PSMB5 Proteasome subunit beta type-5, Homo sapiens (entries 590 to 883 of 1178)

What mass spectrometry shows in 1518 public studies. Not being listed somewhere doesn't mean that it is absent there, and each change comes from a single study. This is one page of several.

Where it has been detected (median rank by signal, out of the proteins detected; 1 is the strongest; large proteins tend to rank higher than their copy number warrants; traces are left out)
skin mast cells  no. 970 of 2900 (1 study)
CA1 region of hippocampus  no. 1300 of 5300 (1 study)
HepaRG cells  no. 850 of 2200 (3 studies, 680 to 980)
DKFZ-BT66 cells  no. 1400 of 5700 (1 study)
C3A cells  no. 1100 of 3400 (1 study)
B-ALL cells  no. 770 of 1800 (1 study)
oocytes  no. 790 of 1900 (1 study)
ovarian clear cell carcinoma cells  no. 1400 of 6100 (1 study)
naive pluripotent stem cells  no. 1200 of 4300 (1 study)
breast  no. 1400 of 5900 (3 studies, 870 to 2200)
femoral artery  no. 1100 of 3600 (1 study)
perirhinal cortex  no. 1300 of 4900 (1 study)
MCF7 and T47D cells  no. 1600 of 7400 (1 study)
colon submucosa/wall  no. 1000 of 3000 (1 study)
kidney tubulointerstitium  no. 1500 of 6800 (1 study)
HPB-ALL cells  no. 1100 of 3200 (1 study)
CFPAC-1 cells  no. 870 of 2200 (2 studies, 650 to 1100)
PEER cells  no. 1100 of 3400 (1 study)
SET-2 cells  no. 1400 of 5900 (1 study)
Tig120 fibroblasts  no. 1100 of 3500 (1 study)
endometrial stromal cells  no. 670 of 1300 (1 study)
skull bone marrow  no. 1200 of 4300 (1 study)
glioblastoma stem cells  no. 1000 of 2900 (2 studies, 480 to 1500)
T2 cells  no. 1300 of 4700 (1 study)
Hs 766T cells  no. 920 of 2400 (2 studies, 670 to 1200)
fibroblasts (Homo sapiens with Human betaherpesvirus 5)  no. 1600 of 6900 (1 study)
olfactory mucosa  no. 1100 of 3300 (1 study)
A-498 cells  no. 1400 of 5300 (2 studies, 840 to 1900)
KBM-7 cells  no. 1600 of 7500 (1 study)
OCI-AML3 cells  no. 1200 of 4300 (3 studies, 840 to 1800)
brainstem  no. 1200 of 4000 (1 study)
HLE-B3 cells  no. 1300 of 4600 (1 study)
adipose tissue mast cells  no. 1000 of 3000 (1 study)
lymphoma cell lines  no. 1800 of 9100 (1 study)
CCRF-CEM cells  no. 1200 of 3600 (1 study)
HK-2 cells  no. 1300 of 4600 (2 studies, 890 to 1700)
medulla oblongata  no. 1000 of 2900 (1 study)
fibroblasts (Homo sapiens with Murine respirovirus)  no. 1700 of 7300 (1 study)
SNU-475 cells  no. 620 of 1000 (1 study)
thrombus  no. 820 of 1800 (2 studies, 550 to 1100)
NCI-H23 cells  no. 1400 of 5400 (2 studies, 750 to 2100)
SiHa cells  no. 740 of 1400 (1 study)
U1 cells (Homo sapiens with Human immunodeficiency virus 1)  no. 1600 of 6400 (1 study)
intestinal organoid monolayers (Homo sapiens with microbial community)  no. 1600 of 6300 (1 study)
metastatic pancreatic ductal adenocarcinoma tumor  no. 1600 of 7000 (1 study)
aortic smooth muscle cells  no. 1400 of 5300 (1 study)
mammary epithelial and breast cancer cell lines  no. 1300 of 4300 (1 study)
OCI-AML2 cells  no. 1400 of 5200 (2 studies, 690 to 2200)
LOUCY cells  no. 1200 of 3600 (1 study)
right ventricle myocardium  no. 1000 of 2600 (1 study)
H441 cells  no. 1700 of 7600 (3 studies, 1300 to 2000)
SEM cells  no. 1800 of 8100 (1 study)
fibroblastic foci  no. 900 of 2000 (2 studies, 680 to 1100)
hepatocyte spheroids  no. 1100 of 3200 (3 studies, 1100 to 1600)
giant cell tumor of bone cells  no. 1700 of 7000 (1 study)
EBC-1 cells  no. 1700 of 7100 (1 study)
pancreatic ductal adenocarcinoma cells  no. 780 of 1400 (1 study)
cancer-associated fibroblasts  no. 1700 of 6700 (2 studies, 1600 to 1700)
endometrial organoids  no. 670 of 1100 (1 study)
hippocampus  no. 1300 of 4100 (4 studies, 950 to 2000)
NALM-6 cells  no. 1900 of 8100 (1 study)
left atrial appendage  no. 970 of 2200 (1 study)
mesangial cells  no. 1700 of 6800 (1 study)
skull  no. 1400 of 4200 (2 studies, 1300 to 1400)
pericytes (Homo sapiens with Human immunodeficiency virus 1 with Severe acute respiratory syndrome coronavirus 2)  no. 1700 of 6500 (1 study)
mature scar  no. 780 of 1400 (1 study)
HMC3 cells  no. 1900 of 8100 (2 studies, 850 to 2900)
drain fluid  no. 800 of 1500 (1 study)
TEX cells  no. 1700 of 6800 (1 study)
HBLAK cells  no. 1000 of 2400 (1 study)
epiretinal membrane  no. 710 of 1200 (1 study)
CaOV3 cells  no. 1500 of 5000 (1 study)
skin tumor  no. 1700 of 6500 (1 study)
N/TERT-1 keratinocytes  no. 1700 of 6900 (1 study)
entorhinal cortex  no. 1500 of 4800 (1 study)
anus  no. 1100 of 2600 (1 study)
embryoid bodies  no. 1800 of 7200 (1 study)
PL45 cells  no. 1100 of 2500 (1 study)
MKN cells  no. 1000 of 2200 (1 study)
P12-ICHIKAWA cells  no. 1200 of 3300 (1 study)
SW1990 cells  no. 1800 of 7000 (1 study)
breast tumor  no. 1300 of 3700 (8 studies, middle half 900 to 1600)
PLB-985 cells  no. 1700 of 5900 (1 study)
temporal lobe  no. 1300 of 3800 (1 study)
C-33 A cells  no. 800 of 1400 (1 study)
amniotic fluid cells  no. 1000 of 2200 (2 studies, 900 to 1100)
T cells  no. 1300 of 3700 (5 studies, 190 to 1800)
trophectoderm stem cells  no. 1200 of 3000 (1 study)
macrophages  no. 1400 of 3900 (1 study)
occipital cortex  no. 1300 of 3800 (1 study)
heart left ventricle  no. 1200 of 3100 (5 studies, 540 to 1700)
exocrine pancreas  no. 1700 of 5800 (2 studies, 1100 to 2200)
WI-38 cells  no. 1100 of 2500 (1 study)
seminal vesicle  no. 940 of 1800 (1 study)
dermis  no. 1100 of 2500 (2 studies, 590 to 1600)
AMO-1 cells  no. 1400 of 3900 (2 studies, 1200 to 1600)
high-grade glioma  no. 1300 of 3500 (2 studies, 1200 to 1400)
Panc 10.05 cells  no. 1700 of 5500 (1 study)
meibomian gland carcinoma cells  no. 1400 of 3800 (1 study)
carotid artery  no. 1000 of 2200 (1 study)
U937 cells  no. 1600 of 5400 (6 studies, 1300 to 1900)
urinary bladder  no. 1200 of 3100 (2 studies, 510 to 2000)
pericytes (Homo sapiens with Severe acute respiratory syndrome coronavirus 2)  no. 1800 of 6500 (1 study)
muscle-tendon tissue  no. 1200 of 3000 (1 study)
MM6 cells  no. 1700 of 5900 (1 study)
surgical drain fluid  no. 940 of 1700 (1 study)
K029A cells  no. 1900 of 6600 (1 study)
PANC-1 and stellate cell co-culture  no. 1100 of 2200 (1 study)
acute myeloid leukemia cells  no. 1500 of 4300 (1 study)
frontal cortex  no. 1400 of 3500 (6 studies, 870 to 1600)
iPSC-derived cardioids  no. 1600 of 4600 (1 study)
BJ fibroblasts  no. 1100 of 2500 (1 study)
aqueous humor  no. 890 of 1500 (2 studies, 590 to 1200)
esophagus  no. 1300 of 3400 (5 studies, 1100 to 2200)
KG-1a cells  no. 1800 of 6000 (1 study)
bronchoalveolar lavage fluid  no. 990 of 1800 (1 study)
craniopharyngioma  no. 1400 of 3600 (1 study)
bone marrow leukemic blasts  no. 1100 of 2200 (1 study)
NUGC cells  no. 1100 of 2200 (1 study)
bone marrow  no. 1000 of 1900 (1 study)
cancer cell lines  no. 2000 of 6900 (2 studies, 1500 to 2500)
Mono-Mac-6 cells  no. 1800 of 6000 (1 study)
pancreatic tumor  no. 1700 of 5100 (4 studies, 1400 to 2400)
lymph node  no. 1100 of 2000 (1 study)
liver spheroids  no. 1800 of 5900 (1 study)
temporal artery  no. 1500 of 4200 (1 study)
osteoblasts  no. 2000 of 7100 (1 study)
iPSC-derived microglia  no. 1900 of 6500 (3 studies, 960 to 2100)
dermal microvascular endothelial cells  no. 2000 of 6700 (2 studies, 1000 to 2900)
lung  no. 1400 of 3400 (9 studies, middle half 1000 to 1500)
iPSC-derived macrophages  no. 1600 of 4500 (4 studies, 780 to 3000)
leukemic stem/progenitor cells  no. 2100 of 7800 (1 study)
PEO1 cells  no. 1900 of 6300 (1 study)
lung tumor  no. 1700 of 4700 (5 studies, 1300 to 2300)
monocyte-derived macrophages  no. 1800 of 5700 (6 studies, 1400 to 2900)
92-1 cells  no. 1300 of 2900 (1 study)
HFE cells  no. 1000 of 1700 (1 study)
transplanted colon organoids  no. 1700 of 4700 (1 study)
AML cells  no. 1900 of 5800 (4 studies, 1200 to 2800)
1BR3-hTERT cells  no. 2100 of 7400 (1 study)
bone marrow plasma cells  no. 1800 of 4900 (2 studies, 770 to 2700)
EOL-1 cells  no. 1900 of 5900 (1 study)
liver metastasis  no. 2100 of 7000 (1 study)
testis  no. 1600 of 3900 (2 studies, 700 to 2400)
mature monocyte-derived dendritic cells  no. 1600 of 3800 (1 study)
neutrophils  no. 1600 of 3900 (2 studies, 1000 to 2100)
SNU-423 cells  no. 2100 of 6600 (1 study)
prostate  no. 1300 of 2500 (3 studies, 800 to 1500)
colon  no. 1700 of 4300 (8 studies, middle half 1500 to 2100)
MOLT-16 cells  no. 1500 of 3400 (1 study)
peripheral blood leukocytes  no. 1600 of 4100 (1 study)
occipital artery  no. 1700 of 4200 (1 study)
esophageal epithelium  no. 1300 of 2500 (1 study)
KARPAS-45 cells  no. 1500 of 3400 (1 study)
KM12L4a cells  no. 1900 of 5600 (1 study)
NB4 cells  no. 1800 of 4900 (2 studies, 1200 to 2400)
carotid atherosclerotic plaque  no. 1700 of 4400 (1 study)
RS4;11 cells  no. 2000 of 5800 (1 study)
thyroid  no. 1100 of 1900 (3 studies, 850 to 1300)
low-density neutrophils  no. 1500 of 3200 (1 study)
lung alveoli  no. 1100 of 1700 (1 study)
glomerulus  no. 1100 of 1700 (4 studies, 380 to 1500)
NCI-H292 cells  no. 1200 of 2000 (1 study)
HCT-15 cells  no. 2000 of 5900 (2 studies, 810 to 3300)
infrarenal aorta  no. 1300 of 2300 (1 study)
intracellular in epithelial cells (Pseudomonas aeruginosa with Homo sapiens)  no. 1700 of 4200 (1 study)
temporal cortex  no. 1900 of 4800 (2 studies, 820 to 2900)
placental villi  no. 1500 of 3200 (1 study)
jejunal mucosa  no. 2200 of 6400 (1 study)
parietal cortex  no. 1600 of 3700 (1 study)
MM.1S cells  no. 2100 of 5900 (7 studies, 1200 to 3000)
mature monocyte-derived dendritic cells (Homo sapiens with human herpesvirus 1)  no. 1700 of 3800 (1 study)
ascending colon  no. 1300 of 2300 (1 study)
MUTZ-3 cells  no. 1800 of 4200 (1 study)
HaCaT cells (Homo sapiens with Human alphaherpesvirus 1)  no. 2100 of 5800 (1 study)
SF188 cells  no. 1500 of 2800 (1 study)
metastatic tumor  no. 1300 of 2100 (1 study)
ovary  no. 1700 of 3600 (2 studies, 1400 to 1900)
SW1710 cells  no. 1400 of 2500 (1 study)
monocyte-derived mature dendritic cells  no. 1800 of 3900 (1 study)
PL-21 cells  no. 2200 of 5700 (1 study)
motor cortex  no. 1600 of 3000 (1 study)
SUIT-2.028 cells  no. 1200 of 1700 (1 study)
mature monocyte-derived dendritic cells (Homo sapiens with human herpesvirus 2)  no. 1800 of 3800 (1 study)
SGBS preadipocytes  no. 1500 of 2600 (1 study)
tumor  no. 2300 of 6200 (1 study)
skin-derived mast cells  no. 1800 of 4100 (1 study)
low-grade serous ovarian carcinoma cell lines  no. 2100 of 5500 (1 study)
placental villi (Homo sapiens with Zika virus)  no. 1700 of 3200 (1 study)
middle temporal gyrus  no. 1700 of 3200 (1 study)
colon mucosa  no. 1900 of 4200 (3 studies, 1900 to 2300)
LP-1 cells  no. 2700 of 8100 (1 study)
CD8+ T cells  no. 1500 of 2500 (2 studies, 1300 to 1700)
aortic valve  no. 1800 of 3800 (1 study)
VM-Cub-1 cells  no. 1500 of 2400 (1 study)
sensorimotor cortex  no. 1700 of 3200 (1 study)
HFF cells infected with parasites (Toxoplasma gondii with Homo sapiens)  no. 1900 of 4000 (1 study)
platelets  no. 1800 of 3500 (4 studies, 1400 to 2700)
jejunal enterocytes  no. 2400 of 6200 (1 study)
pelvis bone marrow  no. 2300 of 5500 (1 study)
OCI-AML5 cells  no. 2300 of 5900 (1 study)
vertebra  no. 2300 of 5700 (1 study)
KG-1 cells  no. 2400 of 6000 (1 study)
thyroid gland  no. 2000 of 4100 (2 studies, 1300 to 2600)
cardiac microtissue  no. 1800 of 3300 (1 study)
THP-1 macrophages (Homo sapiens with Vaccinia virus)  no. 2600 of 7200 (1 study)
tonsil  no. 1900 of 3600 (2 studies, 1400 to 2300)
tear fluid  no. 1800 of 3200 (2 studies, 1400 to 2100)
colon goblet cells  no. 2600 of 6800 (1 study)
bile duct  no. 2200 of 4600 (1 study)
tumor interstitial fluid  no. 1500 of 2200 (1 study)
peripheral blood leukemia cells  no. 2400 of 5600 (3 studies, 2200 to 2800)
naive B cells  no. 1900 of 3300 (2 studies, 1000 to 2700)
trigeminal ganglion  no. 1600 of 2300 (1 study)
monocyte-derived mature dendritic cells (Homo sapiens with Human alphaherpesvirus 1)  no. 2100 of 3900 (1 study)
intestine  no. 1700 of 2600 (1 study)
pancreatic tumor epithelium  no. 1900 of 3200 (1 study)
peripheral blood mononuclear cells  no. 2200 of 4300 (2 studies, 1200 to 3200)
THP-1 cells  no. 2400 of 5100 (15 studies, middle half 1400 to 2600)
vertebra bone marrow  no. 2500 of 5400 (1 study)
epithelial cells  no. 1800 of 2900 (1 study)
glioblastoma tumor  no. 1900 of 3100 (1 study)
mitral valve  no. 1900 of 3000 (1 study)
MFM223 and MDA-MB-231 cells  no. 2800 of 6900 (1 study)
LM2 cells  no. 3000 of 7400 (1 study)
OPM-2 cells  no. 3100 of 8100 (1 study)
monocyte-derived mature dendritic cells (Homo sapiens with Human alphaherpesvirus 2)  no. 2200 of 3900 (1 study)
paraganglioma  no. 2000 of 3500 (1 study)
D283 Med cells  no. 3400 of 9600 (1 study)
colorectal tumor  no. 2200 of 4000 (5 studies, 1700 to 3800)
ME-1 cells  no. 2700 of 5800 (1 study)
synovial membrane  no. 3000 of 7000 (1 study)
SCC13 cells  no. 2400 of 4400 (1 study)
THP-1 macrophages  no. 2700 of 5500 (6 studies, 2400 to 3800)
dorsolateral prefrontal cortex  no. 1900 of 2800 (1 study)
blood neutrophils  no. 2300 of 4000 (5 studies, 480 to 2700)
proximal tubular epithelial cells  no. 2900 of 6400 (1 study)
ALL-SIL cells  no. 2100 of 3300 (1 study)
RPMI-8226 cells  no. 2900 of 6200 (2 studies, 2500 to 3200)
circulating osteoprogenitor cells  no. 2000 of 2900 (1 study)
oral squamous cell carcinoma  no. 2500 of 4600 (1 study)
THP-1 cells (Homo sapiens with Mycobacterium marinum)  no. 2000 of 3100 (1 study)
peripheral blood AML blasts  no. 2800 of 5500 (1 study)
VL-17A cells  no. 3000 of 6100 (1 study)
ML-2 cells  no. 3000 of 5800 (1 study)
451Lu cells  no. 2500 of 4000 (1 study)
mobilized peripheral blood CD34+ cells  no. 3600 of 8300 (1 study)
KMS-34 cells  no. 2800 of 4700 (1 study)
CD4+ T cells  no. 3600 of 7700 (1 study)
Burkitt lymphoma tumor  no. 2900 of 4900 (1 study)
RC-K8 cells  no. 3800 of 7800 (1 study)
SKM-1 cells  no. 3400 of 6000 (1 study)
OCI-Ly1 cells  no. 4000 of 7900 (1 study)
NCI-H929 cells  no. 4200 of 8500 (1 study)
AML blasts  no. 3500 of 5800 (2 studies, 3300 to 3700)
CD4+ CAR-T cells  no. 3500 of 5100 (1 study)
CD34+ hematopoietic stem/progenitor cells  no. 4300 of 7000 (1 study)
JJN-3 cells  no. 4900 of 8400 (1 study)

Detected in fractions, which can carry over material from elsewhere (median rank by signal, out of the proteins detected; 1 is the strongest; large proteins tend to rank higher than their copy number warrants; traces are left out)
IMR-90 cells, soluble fraction  no. 7 of 7100 (1 study)
LNCaP cells, extracellular vesicles  no. 27 of 3800 (1 study)
cingulate gyrus, sarkosyl-insoluble fraction  no. 31 of 1100 (1 study)
Brodmann area 39 cortex, sarkosyl-insoluble fraction  no. 51 of 1200 (1 study)
AC16 cells, extracellular vesicles  no. 73 of 2000 (1 study)
spinal microtissues, culture medium  no. 69 of 830 (1 study)
breast fibroblasts, extracellular vesicles  no. 82 of 1100 (1 study)
SW480 cells, culture medium  no. 150 of 3700 (2 studies, 130 to 170)
red blood cells, membrane vesicles  no. 50 of 410 (1 study)
red blood cells, membranes  no. 69 of 770 (2 studies, 61 to 77)
induced pluripotent stem cells, culture medium  no. 100 of 1600 (1 study)
1411H cells, culture medium  no. 83 of 990 (1 study)
hippocampus, lysis buffer extract  no. 180 of 4300 (1 study)
LS1034 cells, culture medium  no. 210 of 5700 (1 study)
PC-3 cells, extracellular vesicles  no. 170 of 3600 (1 study)
HEK293T cells, extracellular vesicles  no. 140 of 2100 (2 studies)
endothelial cells, extracellular vesicles  no. 100 of 1100 (1 study)
COLO 205 cells, culture medium  no. 150 of 2200 (1 study)
RKO cells, culture medium  no. 150 of 2200 (1 study)
A549 cells, culture medium  no. 180 of 2900 (2 studies, 110 to 250)
HUVEC, culture medium  no. 200 of 3100 (1 study)
mesenchymal stromal cells, extracellular vesicles  no. 170 of 2200 (1 study)
hippocampus, RIPA buffer extract  no. 250 of 4200 (1 study)
lung cancer cell lines, culture medium  no. 260 of 4100 (1 study)
HEK293 cells, extracellular vesicles  no. 110 of 770 (1 study)
HCT116 cells, culture medium  no. 200 of 2400 (2 studies, 130 to 280)
HEK293 cells, culture medium  no. 180 of 1900 (2 studies, 150 to 210)
ASC52telo cells, extracellular vesicles  no. 260 of 3700 (1 study)
LoVo cells, culture medium  no. 190 of 2100 (1 study)
HPDE H6c7 cells, culture medium  no. 96 of 510 (1 study)
angular gyrus, sarkosyl-insoluble fraction  no. 380 of 7500 (1 study)
H1299 cells, nuclear inclusions  no. 260 of 3300 (1 study)
HT-29 cells, culture medium  no. 210 of 2200 (1 study)
colorectal cancer cell lines, culture medium  no. 290 of 4100 (1 study)
HPDE cells, culture medium  no. 220 of 2000 (1 study)
kidney organoids, cellular fraction  no. 320 of 4100 (1 study)